== Hebp2 (Heme-binding protein 2) in Mus musculus [Q9WU63] ==

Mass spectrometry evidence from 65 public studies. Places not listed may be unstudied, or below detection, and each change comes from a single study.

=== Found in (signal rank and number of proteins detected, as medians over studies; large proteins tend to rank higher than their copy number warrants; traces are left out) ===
- lens fiber cells — rank 420 of 2300 (1 study)
- saliva — rank 630 of 2700 (1 study)
- tear fluid — rank 640 of 1300 (2 studies, 480 to 810)
- sciatic nerve — rank 1500 of 6400 (5 studies, 840 to 2400)
- spinal cord — rank 1200 of 3500 (3 studies, 1000 to 2900)
- paw skin — rank 1800 of 6900 (2 studies, 1700 to 1800)
- peripheral nerve — rank 1300 of 2900 (1 study)
- B16-F10 cells — rank 2200 of 7400 (1 study)
- lens — rank 1400 of 3100 (2 studies)
- dorsal root ganglion — rank 2300 of 7900 (3 studies, 1800 to 3200)
- lung fibroblasts — rank 2300 of 7100 (1 study)
- C2C12 myotubes — rank 1800 of 3600 (1 study)
- cortical astrocytes — rank 2500 of 6500 (1 study)
- mammary tumor cells — rank 1700 of 2700 (1 study)
- calvarial osteoblasts — rank 2300 of 4800 (1 study)
- midbrain — rank 2600 of 5100 (1 study)
- skin — rank 2900 of 5100 (2 studies, 1300 to 4500)
- cerebellum — rank 3300 of 6500 (2 studies, 3000 to 3600)
- pericytes — rank 2900 of 5000 (1 study)
- fibroblasts — rank 3900 of 7900 (1 study)
- skin fibroblasts — rank 3300 of 5400 (1 study)
- hippocampus — rank 3700 of 6800 (1 study)
- posterior presomitic mesoderm — rank 3900 of 7400 (1 study)
- anterior presomitic mesoderm — rank 3900 of 7500 (1 study)
- B16 cells — rank 3400 of 5600 (1 study)
- somites — rank 4000 of 7500 (1 study)
- Neuro-2a cells — rank 4000 of 7200 (2 studies, 3800 to 4300)
- primary myoblasts — rank 3700 of 6000 (1 study)
- NSC-34 cells — rank 3900 of 6300 (1 study)
- testis — rank 4600 of 8600 (3 studies, 4100 to 5100)
- cortex — rank 4100 of 6700 (1 study)
- hypothalamus — rank 4200 of 6700 (2 studies, 4100 to 4200)
- ML-1 cells — rank 4300 of 7000 (1 study)
- brain — rank 4600 of 7500 (7 studies, 2500 to 6800)
- stomach — rank 4700 of 8000 (2 studies, 4600 to 4900)
- retina — rank 4700 of 7700 (1 study)
- cerebral cortex — rank 4500 of 6800 (1 study)
- embryonic fibroblasts — rank 5000 of 7900 (4 studies, 4300 to 6000)
- thalamus — rank 5500 of 8800 (1 study)
- intestine — rank 5300 of 8000 (1 study)
- intestinal epithelial cells — rank 5100 of 7300 (1 study)
- CD8+ T cells — rank 5300 of 7700 (1 study)

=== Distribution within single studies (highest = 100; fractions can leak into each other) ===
- cerebellum 100, cerebral cortex 12
- sciatic nerve 100, dorsal root ganglion 35, paw skin 32, dorsal spinal cord 28

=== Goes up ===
- Emc3 knockout vs floxed control [brown adipose tissue of mice]: 1.9-fold (n=3)
- postnatal day 1 vs embryonic day 15.5, wild type [whole lenses of postnatal day 1 C57BL/6J mice vs whole lenses of embryonic day 15.5 C57BL/6J mice]: 1.6-fold (n=3)
- postnatal day 30 vs postnatal day 1, wild type [whole lenses of postnatal day 30 C57BL/6J mice vs whole lenses of postnatal day 1 C57BL/6J mice]: 1.4-fold (n=3)
- CCl4 vs olive oil control [liver of male C57BL/6 mice]: 1.6-fold (n=3)
- hepatocyte-specific Atg7 knockout vs control [cytoplasmic fraction of livers from 3-month-old C57BL/6 mice]: 18-fold
- hepatocyte Atg7 knockout with p62 S351A vs control [cytoplasmic fraction of livers from 3-month-old C57BL/6 mice]: 15-fold
- hepatocyte Atg7 knockout with p62 T352A vs control [cytoplasmic fraction of livers from 3-month-old C57BL/6 mice]: 19-fold
- 14-week-old vs 4-week-old females [sciatic nerve of C57BL/6J mice]: 2.7-fold (n=3)
- cold (5 °C) vs thermoneutral (30 °C), 3 weeks [subcutaneous white adipose tissue of male C57BL/6J mice]: 1.7-fold (n=5)
- NHWD870 (4 mg/kg, 3 weeks) vs untreated [testis of six-week-old male C57 mice]: 1.6-fold (n=3)

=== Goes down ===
- 24 h 2D culture of primary hepatocytes vs whole liver [primary hepatocytes isolated from liver of adult male C57BL/6NTac mice and 2D-cultured vs liver of adult male C57BL/6NTac mice]: quantified only in Liver (n=8)
- skin incision vs sham [skin of mice]: 1.6-fold (n=3)
- imiquimod with vehicle gel vs vehicle gel only [back skin of adult mice]: 1.6-fold (n=6)
- corneal abrasion (18 h) vs basal, in Pax6+/+ mice [tears of adult female mice]: 1.7-fold (n=5)
- corneal abrasion (18 h) vs basal, in Pax6+/+ mice [tears of adult male mice]: 1.7-fold (n=5)